## slmapa (Sarcolemmal membrane-associated protein), Danio rerio

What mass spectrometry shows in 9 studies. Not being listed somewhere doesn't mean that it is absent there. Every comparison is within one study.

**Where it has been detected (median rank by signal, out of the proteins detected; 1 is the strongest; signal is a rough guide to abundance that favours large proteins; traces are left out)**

atrium  no. 220 of 5300 (1 study)
ventricle  no. 260 of 5000 (1 study)
heart atrium  no. 180 of 830 (1 study)
heart  no. 230 of 1200 (1 study)
eye  no. 1200 of 2700 (1 study)
embryo  no. 2400 of 3800 (1 study)
liver  no. 2900 of 5200 (1 study)
PAC2 cells  no. 4300 of 6400 (1 study)
larval trunk  no. 4500 of 6800 (1 study)

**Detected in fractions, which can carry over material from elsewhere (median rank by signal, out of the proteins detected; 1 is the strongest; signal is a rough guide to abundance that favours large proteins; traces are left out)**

lens, nucleus  no. 300 of 1500 (1 study)

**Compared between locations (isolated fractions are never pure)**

lens nucleus vs lens cortex, in lens of adult wild-type AB zebrafish: 2.3× higher (n=3)